# Effect of on-bead RNase A/III treatment on KSHV vIRF1 interaction partners in human TREx-BCBL1-RTA cells

To separate direct protein contacts from interactions bridged by RNA, strep-tagged vIRF1 of Kaposi's sarcoma-associated herpesvirus was purified from KSHV-infected TREx-BCBL1-RTA primary effusion lymphoma cells after two days of doxycycline induction. Bead-bound complexes were then either treated with RNase A and RNase III or left untreated. Partners that depend on RNA should be lost with the nuclease.

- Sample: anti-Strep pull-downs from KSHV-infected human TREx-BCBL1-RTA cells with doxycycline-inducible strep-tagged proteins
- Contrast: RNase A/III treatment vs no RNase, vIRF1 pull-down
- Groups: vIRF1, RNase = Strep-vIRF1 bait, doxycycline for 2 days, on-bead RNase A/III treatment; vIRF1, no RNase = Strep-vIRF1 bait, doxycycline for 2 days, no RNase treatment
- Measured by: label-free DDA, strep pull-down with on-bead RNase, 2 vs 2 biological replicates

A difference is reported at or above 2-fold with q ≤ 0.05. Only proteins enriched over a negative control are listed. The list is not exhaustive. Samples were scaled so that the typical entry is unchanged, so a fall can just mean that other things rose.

Of 737 proteins tested, 67 were higher and 164 lower in “vIRF1, RNase” than in “vIRF1, no RNase”.

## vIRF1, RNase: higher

| gene | accession | protein | factor | replicates agreeing |
| --- | --- | --- | --- | --- |
| PDIA6 | Q15084 | Protein disulfide-isomerase A6 | 14× | 2/2 |
| P4HB | P07237 | Protein disulfide-isomerase | 11× | 2/2 |
| MAT2A | P31153 | S-adenosylmethionine synthase isoform type-2 | 8.7× | 2/2 |
| RNF113A | O15541 | E3 ubiquitin-protein ligase RNF113A | 6.4× | 2/2 |
| ZNF622 | Q969S3 | Cytoplasmic 60S subunit biogenesis factor ZNF622 | 5× | 2/2 |
| SDHA | P31040 | Succinate dehydrogenase [ubiquinone] flavoprotein subunit, mitochondrial | 4.6× | 2/2 |
| HEXIM1 | O94992 | Protein HEXIM1 | 4.5× | 2/2 |
| CALU | O43852 | Calumenin | 4.4× | 2/2 |
| ARIH1 | Q9Y4X5 | E3 ubiquitin-protein ligase ARIH1 | 4× | 2/2 |
| NRDC | O43847 | Nardilysin | 3.9× | 2/2 |
| GRB2 | P62993 | Growth factor receptor-bound protein 2 | 3.8× | 2/2 |
| PRDX6 | P30041 | Peroxiredoxin-6 | 3.8× | 2/2 |
| USP47 | Q96K76 | Ubiquitin carboxyl-terminal hydrolase 47 | 3.6× | 2/2 |
| SMAP | O00193 | Small acidic protein | 3.6× | 2/2 |
| DDX39A/DDX39B | O00148 | ATP-dependent RNA helicase DDX39A | 3.6× | 2/2 |
| CACYBP | Q9HB71 | Calcyclin-binding protein | 3.4× | 2/2 |
| ELAC2 | Q9BQ52 | Zinc phosphodiesterase ELAC protein 2 | 3.4× | 2/2 |
| OLA1 | Q9NTK5 | Obg-like ATPase 1 | 3.2× | 2/2 |
| SET/SETSIP | Q01105 | Protein SET | 3.2× | 2/2 |
| NPM1 | P06748 | Nucleophosmin | 3.1× | 2/2 |
| ACTR3 | P61158 | Actin-related protein 3 | 3× | 2/2 |
| HBS1L | Q9Y450 | HBS1-like protein | 2.9× | 2/2 |
| FTO | Q9C0B1 | Alpha-ketoglutarate-dependent dioxygenase FTO | 2.9× | 2/2 |
| GLDC | P23378 | Glycine dehydrogenase (decarboxylating), mitochondrial | 2.9× | 2/2 |
| LPXN | O60711 | Leupaxin | 2.8× | 2/2 |
| ANKHD1 | Q8IWZ3 | Ankyrin repeat and KH domain-containing protein 1 | 2.8× | 2/2 |
| KPNB1 | Q14974 | Importin subunit beta-1 | 2.8× | 2/2 |
| DDB1 | Q16531 | DNA damage-binding protein 1 | 2.7× | 2/2 |
| GMPS | P49915 | GMP synthase [glutamine-hydrolyzing] | 2.7× | 2/2 |
| PRMT1 | Q99873 | Protein arginine N-methyltransferase 1 | 2.7× | 2/2 |
| CIAO1 | O76071 | Probable cytosolic iron-sulfur protein assembly protein CIAO1 | 2.7× | 2/2 |
| YWHAZ | P63104 | 14-3-3 protein zeta/delta | 2.7× | 2/2 |
| MCM3 | P25205 | DNA replication licensing factor MCM3 | 2.6× | 2/2 |
| SORBS2 | O94875 | Sorbin and SH3 domain-containing protein 2 | 2.6× | 2/2 |
| RBBP7 | Q16576 | Histone-binding protein RBBP7 | 2.6× | 2/2 |
| EIF3D | O15371 | Eukaryotic translation initiation factor 3 subunit D | 2.5× | 2/2 |
| RECQL | P46063 | ATP-dependent DNA helicase Q1 | 2.5× | 2/2 |
| MCM7 | P33993 | DNA replication licensing factor MCM7 | 2.5× | 2/2 |
| PAICS | P22234 | Bifunctional phosphoribosylaminoimidazole carboxylase/phosphoribosylaminoimidazole succinocarboxamide synthetase | 2.5× | 2/2 |
| INPP5K | Q9BT40 | Inositol polyphosphate 5-phosphatase K | 2.4× | 2/2 |
| YWHAQ | P27348 | 14-3-3 protein theta | 2.4× | 2/2 |
| TES | Q9UGI8 | Testin | 2.4× | 2/2 |
| PPM1G | O15355 | Protein phosphatase 1G | 2.3× | 2/2 |
| FARSB | Q9NSD9 | Phenylalanine--tRNA ligase beta subunit | 2.3× | 2/2 |
| UFSP2 | Q9NUQ7 | Ufm1-specific protease 2 | 2.3× | 2/2 |
| ANP32B | Q92688 | Acidic leucine-rich nuclear phosphoprotein 32 family member B | 2.3× | 2/2 |
| CARS1 | P49589 | Cysteine--tRNA ligase, cytoplasmic | 2.3× | 2/2 |
| MAZ | P56270 | Myc-associated zinc finger protein | 2.2× | 2/2 |
| SUPT5H | O00267 | Transcription elongation factor SPT5 | 2.2× | 2/2 |
| BAG4 | O95429 | BAG family molecular chaperone regulator 4 | 2.2× | 2/2 |
| USP7 | Q93009 | Ubiquitin carboxyl-terminal hydrolase 7 | 2.2× | 2/2 |
| KPNA3 | O00505 | Importin subunit alpha-4 | 2.2× | 2/2 |
| MAPK14 | Q16539 | Mitogen-activated protein kinase 14 | 2.2× | 2/2 |
| STRAP | Q9Y3F4 | Serine-threonine kinase receptor-associated protein | 2.1× | 2/2 |
| CAPZA1 | P52907 | F-actin-capping protein subunit alpha-1 | 2.1× | 2/2 |
| ANXA2/ANXA2P2 | P07355 | Annexin A2 | 2.1× | 2/2 |
| SF1 | Q15637 | Splicing factor 1 | 2.1× | 2/2 |
| NACC1 | Q96RE7 | Nucleus accumbens-associated protein 1 | 2.1× | 2/2 |
| H4C1 | P62805 | Histone H4 | 2.1× | 2/2 |
| SKP1 | P63208 | S-phase kinase-associated protein 1 | 2.1× | 2/2 |
| PTBP1 | P26599 | Polypyrimidine tract-binding protein 1 | 2.1× | 2/2 |
| ANP32A | P39687 | Acidic leucine-rich nuclear phosphoprotein 32 family member A | 2.1× | 2/2 |
| SMAP1 | Q8IYB5 | Stromal membrane-associated protein 1 | 2.1× | 2/2 |
| SNX9 | Q9Y5X1 | Sorting nexin-9 | 2× | 2/2 |
| DKFZp686J1372 | Q5HYB6 | Epididymis luminal protein 189 | 2× | 2/2 |

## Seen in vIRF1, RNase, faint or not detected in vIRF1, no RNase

| gene | protein id | protein name | replicates detected |
| --- | --- | --- | --- |
| MFAP1 | P55081 | Microfibrillar-associated protein 1 | 2/2 |
| TXNDC5 | Q8NBS9 | Thioredoxin domain-containing protein 5 | 2/2 |

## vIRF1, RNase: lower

| gene name | protein id | protein | organism | factor | replicates agreeing |
| --- | --- | --- | --- | --- | --- |
| RPL35 | P42766 | Large ribosomal subunit protein uL29 | Homo sapiens | 190× | 2/2 |
| RPL10A | P62906 | Large ribosomal subunit protein uL1 | Homo sapiens | 94× | 2/2 |
| RPL31 | P62899 | Large ribosomal subunit protein eL31 | Homo sapiens | 54× | 2/2 |
| YBX3 | P16989 | Y-box-binding protein 3 | Homo sapiens | 49× | 2/2 |
| NFXL1 | Q6ZNB6 | NF-X1-type zinc finger protein NFXL1 | Homo sapiens | 29× | 2/2 |
| RPL32 | P62910 | Large ribosomal subunit protein eL32 | Homo sapiens | 27× | 2/2 |
| RPL21 | P46778 | Large ribosomal subunit protein eL21 | Homo sapiens | 27× | 2/2 |
| LRRC59 | Q96AG4 | Leucine-rich repeat-containing protein 59 | Homo sapiens | 25× | 2/2 |
| HNRNPA1/HNRNPA1L3/HNRNPA1L2 | P09651 | Heterogeneous nuclear ribonucleoprotein A1 | Homo sapiens | 23× | 2/2 |
| RPL23A | P62750 | Large ribosomal subunit protein uL23 | Homo sapiens | 19× | 2/2 |
| BRIX1 | Q8TDN6 | Ribosome biogenesis protein BRX1 homolog | Homo sapiens | 19× | 2/2 |
| RPL7A | P62424 | Large ribosomal subunit protein eL8 | Homo sapiens | 18× | 2/2 |
| RPL36 | Q9Y3U8 | Large ribosomal subunit protein eL36 | Homo sapiens | 18× | 2/2 |
| RPL14 | P50914 | Large ribosomal subunit protein eL14 | Homo sapiens | 17× | 2/2 |
| RPL27A | P46776 | Large ribosomal subunit protein uL15 | Homo sapiens | 16× | 2/2 |
| RPL18A | Q02543 | Large ribosomal subunit protein eL20 | Homo sapiens | 16× | 2/2 |
| PTDSS1 | P48651 | Phosphatidylserine synthase 1 | Homo sapiens | 16× | 2/2 |
| SFPQ | P23246 | Splicing factor, proline- and glutamine-rich | Homo sapiens | 15× | 2/2 |
| RPL13 | P26373 | Large ribosomal subunit protein eL13 | Homo sapiens | 15× | 2/2 |
| RPL37A | P61513 | Large ribosomal subunit protein eL43 | Homo sapiens | 15× | 2/2 |
| RPL26 | P61254 | Large ribosomal subunit protein uL24 | Homo sapiens | 14× | 2/2 |
| RPS15 | P62841 | Small ribosomal subunit protein uS19 | Homo sapiens | 14× | 2/2 |
| HADHA | P40939 | Trifunctional enzyme subunit alpha, mitochondrial | Homo sapiens | 13× | 2/2 |
| RPS8 | P62241 | Small ribosomal subunit protein eS8 | Homo sapiens | 13× | 2/2 |
| DDX18 | Q9NVP1 | ATP-dependent RNA helicase DDX18 | Homo sapiens | 12× | 2/2 |
| RPL15 | P61313 | Large ribosomal subunit protein eL15 | Homo sapiens | 12× | 2/2 |
| RPS18 | P62269 | Small ribosomal subunit protein uS13 | Homo sapiens | 12× | 2/2 |
| RPL18 | Q07020 | Large ribosomal subunit protein eL18 | Homo sapiens | 12× | 2/2 |
| FAU | P62861 | Ubiquitin-like FUBI-ribosomal protein eS30 fusion protein | Homo sapiens | 11× | 2/2 |
| G3BP1 | Q13283 | Ras GTPase-activating protein-binding protein 1 | Homo sapiens | 11× | 2/2 |
| RPL37 | P61927 | Large ribosomal subunit protein eL37 | Homo sapiens | 11× | 2/2 |
| RPL4 | P36578 | Large ribosomal subunit protein uL4 | Homo sapiens | 11× | 2/2 |
| RPL36AL | Q969Q0 | Ribosomal protein eL42-like | Homo sapiens | 10× | 2/2 |
| HNRNPD | Q14103 | Heterogeneous nuclear ribonucleoprotein D0 | Homo sapiens | 10× | 2/2 |
| SRSF2 | Q01130 | Serine/arginine-rich splicing factor 2 | Homo sapiens | 10× | 2/2 |
| RPL13A | P40429 | Large ribosomal subunit protein uL13 | Homo sapiens | 10× | 2/2 |
| RPS24 | P62847 | Small ribosomal subunit protein eS24 | Homo sapiens | 9.9× | 2/2 |
| ASCC3 | Q8N3C0 | Activating signal cointegrator 1 complex subunit 3 | Homo sapiens | 9.2× | 2/2 |
| RPS7 | P62081 | Small ribosomal subunit protein eS7 | Homo sapiens | 8.4× | 2/2 |
| RPL8 | P62917 | Large ribosomal subunit protein uL2 | Homo sapiens | 8.2× | 2/2 |
| SNRPN/SNRPB | P63162 | Small nuclear ribonucleoprotein-associated protein N | Homo sapiens | 8.2× | 2/2 |
| RPL7 | P18124 | Large ribosomal subunit protein uL30 | Homo sapiens | 7.9× | 2/2 |
| SNRPD2 | P62316 | Small nuclear ribonucleoprotein Sm D2 | Homo sapiens | 7.7× | 2/2 |
| RPL24 | P83731 | Large ribosomal subunit protein eL24 | Homo sapiens | 7.6× | 2/2 |
| RPS3A | P61247 | Small ribosomal subunit protein eS1 | Homo sapiens | 7.3× | 2/2 |
| KARS1 | Q15046 | Lysine--tRNA ligase | Homo sapiens | 7.2× | 2/2 |
| NAT10 | Q9H0A0 | RNA cytidine acetyltransferase | Homo sapiens | 7.2× | 2/2 |
| SRP14 | P37108 | Signal recognition particle 14 kDa protein | Homo sapiens | 7.1× | 2/2 |
| TBL2 | Q9Y4P3 | Transducin beta-like protein 2 | Homo sapiens | 7× | 2/2 |
| RPL17 | P18621 | Large ribosomal subunit protein uL22 | Homo sapiens | 7× | 2/2 |
| SRSF1 | Q07955 | Serine/arginine-rich splicing factor 1 | Homo sapiens | 7× | 2/2 |
| RPS23 | P62266 | Small ribosomal subunit protein uS12 | Homo sapiens | 7× | 2/2 |
| HNRNPUL1 | Q9BUJ2 | Heterogeneous nuclear ribonucleoprotein U-like protein 1 | Homo sapiens | 6.7× | 2/2 |
| RPL10 | P27635 | Large ribosomal subunit protein uL16 | Homo sapiens | 6.7× | 2/2 |
| RPS26/RPS26P11 | P62854 | Small ribosomal subunit protein eS26 | Homo sapiens | 6.4× | 2/2 |
| SYNCRIP | O60506 | Heterogeneous nuclear ribonucleoprotein Q | Homo sapiens | 6.4× | 2/2 |
| SRSF3 | P84103 | Serine/arginine-rich splicing factor 3 | Homo sapiens | 6.1× | 2/2 |
| SUB1 | P53999 | Activated RNA polymerase II transcriptional coactivator p15 | Homo sapiens | 6× | 2/2 |
| RPL28 | P46779 | Large ribosomal subunit protein eL28 | Homo sapiens | 6× | 2/2 |
| NOP58 | Q9Y2X3 | Nucleolar protein 58 | Homo sapiens | 5.7× | 2/2 |
| RPS16 | P62249 | Small ribosomal subunit protein uS9 | Homo sapiens | 5.3× | 2/2 |
| RPS6 | P62753 | Small ribosomal subunit protein eS6 | Homo sapiens | 5.1× | 2/2 |
| NARS2 | Q96I59 | Asparaginyl-tRNA synthetase | Homo sapiens | 5.1× | 2/2 |
| RPL6 | Q02878 | Large ribosomal subunit protein eL6 | Homo sapiens | 4.9× | 2/2 |
| SNRPD3 | P62318 | Small nuclear ribonucleoprotein Sm D3 | Homo sapiens | 4.9× | 2/2 |
| RPL35A | P18077 | Large ribosomal subunit protein eL33 | Homo sapiens | 4.7× | 2/2 |
| RPS27L | Q71UM5 | Ribosomal protein eS27-like | Homo sapiens | 4.7× | 2/2 |
| ORF11 | Q2HRC8 | Protein ORF11 | Human herpesvirus 8 type P | 4.6× | 2/2 |
| RPL9 | P32969 | Large ribosomal subunit protein uL6 | Homo sapiens | 4.5× | 2/2 |
| USP10 | Q14694 | Ubiquitin carboxyl-terminal hydrolase 10 | Homo sapiens | 4.5× | 2/2 |
| IBTK | Q9P2D0 | Inhibitor of Bruton tyrosine kinase | Homo sapiens | 4.5× | 2/2 |
| ILF2 | Q12905 | Interleukin enhancer-binding factor 2 | Homo sapiens | 4.3× | 2/2 |
| SSB | P05455 | Lupus La protein | Homo sapiens | 4.1× | 2/2 |
| RPS11 | P62280 | Small ribosomal subunit protein uS17 | Homo sapiens | 4× | 2/2 |
| RPL27 | P61353 | Large ribosomal subunit protein eL27 | Homo sapiens | 4× | 2/2 |
| SRSF6 | Q13247 | Serine/arginine-rich splicing factor 6 | Homo sapiens | 3.9× | 2/2 |
| G3BP2 | Q9UN86 | Ras GTPase-activating protein-binding protein 2 | Homo sapiens | 3.9× | 2/2 |
| TECR | Q9NZ01 | Very-long-chain enoyl-CoA reductase | Homo sapiens | 3.9× | 2/2 |
| RPS4X | P62701 | Small ribosomal subunit protein eS4, X isoform | Homo sapiens | 3.8× | 2/2 |
| ASCC2 | Q9H1I8 | Activating signal cointegrator 1 complex subunit 2 | Homo sapiens | 3.8× | 2/2 |
| RO60 | P10155 | RNA-binding protein RO60 | Homo sapiens | 3.8× | 2/2 |
| ILF3 | Q12906 | Interleukin enhancer-binding factor 3 | Homo sapiens | 3.7× | 2/2 |
| SRP19 | P09132 | Signal recognition particle 19 kDa protein | Homo sapiens | 3.6× | 2/2 |
| H1-4/H1-3/H1-1 | P10412 | Histone H1.4 | Homo sapiens | 3.6× | 2/2 |
| YBX1 | P67809 | Y-box-binding protein 1 | Homo sapiens | 3.6× | 2/2 |
| RPS9 | P46781 | Small ribosomal subunit protein uS4 | Homo sapiens | 3.6× | 2/2 |
| RPL29 | P47914 | Large ribosomal subunit protein eL29 | Homo sapiens | 3.5× | 2/2 |
| RPS19 | P39019 | Small ribosomal subunit protein eS19 | Homo sapiens | 3.5× | 2/2 |
| RBM39 | Q14498 | RNA-binding protein 39 | Homo sapiens | 3.4× | 2/2 |
| ELAVL1 | Q15717 | ELAV-like protein 1 | Homo sapiens | 3.4× | 2/2 |
| RPL12 | P30050 | Large ribosomal subunit protein uL11 | Homo sapiens | 3.4× | 2/2 |
| SRRM1 | Q8IYB3 | Serine/arginine repetitive matrix protein 1 | Homo sapiens | 3.4× | 2/2 |
| PRPF8 | Q6P2Q9 | Pre-mRNA-processing-splicing factor 8 | Homo sapiens | 3.4× | 2/2 |
| RPS17 | P08708 | Small ribosomal subunit protein eS17 | Homo sapiens | 3.3× | 2/2 |
| RPS2 | P15880 | Small ribosomal subunit protein uS5 | Homo sapiens | 3.3× | 2/2 |
| RPLP2 | P05387 | Large ribosomal subunit protein P2 | Homo sapiens | 3.3× | 2/2 |
| RPL3 | P39023 | Large ribosomal subunit protein uL3 | Homo sapiens | 3.3× | 2/2 |
| SNRNP200 | O75643 | U5 small nuclear ribonucleoprotein 200 kDa helicase | Homo sapiens | 3.2× | 2/2 |
| PRKRA | O75569 | Interferon-inducible double-stranded RNA-dependent protein kinase activator A | Homo sapiens | 3.2× | 2/2 |
| PURA | Q00577 | Transcriptional activator protein Pur-alpha | Homo sapiens | 3.2× | 2/2 |
| RPS28 | P62857 | Small ribosomal subunit protein eS28 | Homo sapiens | 3.1× | 2/2 |
| RSL1D1 | O76021 | Ribosomal L1 domain-containing protein 1 | Homo sapiens | 3.1× | 2/2 |
| TSR1 | Q2NL82 | Pre-rRNA-processing protein TSR1 homolog | Homo sapiens | 3.1× | 2/2 |
| CAPRIN1 | Q14444 | Caprin-1 | Homo sapiens | 3× | 2/2 |
| SRSF5 | Q13243 | Serine/arginine-rich splicing factor 5 | Homo sapiens | 3× | 2/2 |
| HNRNPM | P52272 | Heterogeneous nuclear ribonucleoprotein M | Homo sapiens | 3× | 2/2 |
| HNRNPC | P07910 | Heterogeneous nuclear ribonucleoproteins C1/C2 | Homo sapiens | 3× | 2/2 |
| PNMA5 | Q96PV4 | Paraneoplastic antigen-like protein 5 | Homo sapiens | 2.9× | 2/2 |
| RPS25 | P62851 | Small ribosomal subunit protein eS25 | Homo sapiens | 2.9× | 2/2 |
| RPL34 | P49207 | Large ribosomal subunit protein eL34 | Homo sapiens | 2.9× | 2/2 |
| POP1 | Q99575 | Ribonucleases P/MRP protein subunit POP1 | Homo sapiens | 2.9× | 2/2 |
| HNRNPU | Q00839 | Heterogeneous nuclear ribonucleoprotein U | Homo sapiens | 2.8× | 2/2 |
| TRIM28 | Q13263 | Transcription intermediary factor 1-beta | Homo sapiens | 2.8× | 2/2 |
| RPLP0/RPLP0P6 | P05388 | Large ribosomal subunit protein uL10 | Homo sapiens | 2.8× | 2/2 |
| RPL22 | P35268 | Large ribosomal subunit protein eL22 | Homo sapiens | 2.7× | 2/2 |
| ZC3HAV1 | Q7Z2W4 | Zinc finger CCCH-type antiviral protein 1 | Homo sapiens | 2.7× | 2/2 |
| L1RE1 | Q9UN81 | LINE-1 retrotransposable element ORF1 protein | Homo sapiens | 2.7× | 2/2 |
| RPS15A | P62244 | Small ribosomal subunit protein uS8 | Homo sapiens | 2.7× | 2/2 |
| DNAJB6 | O75190 | DnaJ homolog subfamily B member 6 | Homo sapiens | 2.6× | 2/2 |
| XRCC5 | P13010 | X-ray repair cross-complementing protein 5 | Homo sapiens | 2.6× | 2/2 |
| vIRF-3 | F5HIC6 | Viral IRF3-like protein | Human herpesvirus 8 type P | 2.6× | 2/2 |
| EFTUD2 | Q15029 | 116 kDa U5 small nuclear ribonucleoprotein component | Homo sapiens | 2.6× | 2/2 |
| C8orf33 | Q9H7E9 | UPF0488 protein C8orf33 | Homo sapiens | 2.6× | 2/2 |
| DHX30 | Q7L2E3 | ATP-dependent RNA helicase DHX30 | Homo sapiens | 2.6× | 2/2 |
| DDX21 | Q9NR30 | Nucleolar RNA helicase 2 | Homo sapiens | 2.3× | 2/2 |
| SSRP1 | Q08945 | FACT complex subunit SSRP1 | Homo sapiens | 2.3× | 2/2 |
| RPL30 | P62888 | Large ribosomal subunit protein eL30 | Homo sapiens | 2.2× | 2/2 |
| RPS10 | P46783 | Small ribosomal subunit protein eS10 | Homo sapiens | 2.2× | 2/2 |
| DHX36 | Q9H2U1 | ATP-dependent DNA/RNA helicase DHX36 | Homo sapiens | 2.2× | 2/2 |
| DPM1 | O60762 | Dolichol-phosphate mannosyltransferase subunit 1 | Homo sapiens | 2.1× | 2/2 |
| HNRNPA3 | P51991 | Heterogeneous nuclear ribonucleoprotein A3 | Homo sapiens | 2.1× | 2/2 |
| RPL19 | P84098 | Large ribosomal subunit protein eL19 | Homo sapiens | 2.1× | 2/2 |
| NCBP1 | Q09161 | Nuclear cap-binding protein subunit 1 | Homo sapiens | 2.1× | 2/2 |
| SRP68 | Q9UHB9 | Signal recognition particle subunit SRP68 | Homo sapiens | 2.1× | 2/2 |
| PWP1 | Q13610 | Periodic tryptophan protein 1 homolog | Homo sapiens | 2.1× | 2/2 |
| HNRNPLL | Q8WVV9 | Heterogeneous nuclear ribonucleoprotein L-like | Homo sapiens | 2× | 2/2 |
| STAU1 | O95793 | Double-stranded RNA-binding protein Staufen homolog 1 | Homo sapiens | 2× | 2/2 |
| PABPC4 | Q13310 | Polyadenylate-binding protein 4 | Homo sapiens | 2× | 2/2 |

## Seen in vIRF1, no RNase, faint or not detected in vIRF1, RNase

| gene | protein id | protein | replicates detected |
| --- | --- | --- | --- |
| HNRNPA2B1 | P22626 | Heterogeneous nuclear ribonucleoproteins A2/B1 | 2/2 |
| ALYREF | Q86V81 | THO complex subunit 4 | 2/2 |
| IGF2BP3 | O00425 | Insulin-like growth factor 2 mRNA-binding protein 3 | 2/2 |
| H1-10 | Q92522 | Histone H1.10 | 2/2 |
| NOP2 | P46087 | 28S rRNA (cytosine(4447)-C(5))-methyltransferase | 2/2 |
| IGF2BP1 | Q9NZI8 | Insulin-like growth factor 2 mRNA-binding protein 1 | 2/2 |
| NONO | Q15233 | Non-POU domain-containing octamer-binding protein | 2/2 |
| HNRNPA0 | Q13151 | Heterogeneous nuclear ribonucleoprotein A0 | 2/2 |
| MRTO4 | Q9UKD2 | mRNA turnover protein 4 homolog | 2/2 |
| RBMX/RBMXL1 | P38159 | RNA-binding motif protein, X chromosome | 2/2 |
| MTDH | Q86UE4 | Protein LYRIC | 2/2 |
| ZNF512 | Q96ME7 | Zinc finger protein 512 | 2/2 |
| CHLSN | Q9BRJ6 | Protein cholesin | 2/2 |
| ATAD3A | H0Y2W2 | ATPase family AAA domain containing 3A | 2/2 |
| PGAM5 | Q96HS1 | Serine/threonine-protein phosphatase PGAM5, mitochondrial | 2/2 |
| CLPB | Q9H078 | Mitochondrial disaggregase | 2/2 |
| RRBP1 | Q9P2E9 | Ribosome-binding protein 1 | 2/2 |
| RPL39P5/RPL39 | Q59GN2 | Putative ribosomal protein eL39-like 5 | 2/2 |
| C11orf98 | E9PRG8 | Uncharacterized protein C11orf98 | 2/2 |
| RPL26L1 | Q9UNX3 | Ribosomal protein uL24-like | 2/2 |
| DNAJC13 | O75165 | DnaJ homolog subfamily C member 13 | 2/2 |
| MSI2 | Q96DH6 | RNA-binding protein Musashi homolog 2 | 2/2 |
| SNRPA1 | P09661 | U2 small nuclear ribonucleoprotein A' | 2/2 |
| SNRPE | P62304 | Small nuclear ribonucleoprotein E | 2/2 |
| TRAM1 | Q15629 | Translocating chain-associated membrane protein 1 | 2/2 |
| NIP7 | Q9Y221 | 60S ribosome subunit biogenesis protein NIP7 homolog | 2/2 |

RNase treatment strips ribosomal proteins of both subunits and many RNA-binding proteins, including hnRNP A1, SFPQ, YBX3, ALYREF, NONO, HNRNPA2B1 and IGF2BP1/3. The proteins that rise, such as the ER-resident PDIA6, P4HB and calumenin, and the RAS-pathway adaptor GRB2, may be relatively enriched simply because RNA-bridged material was removed.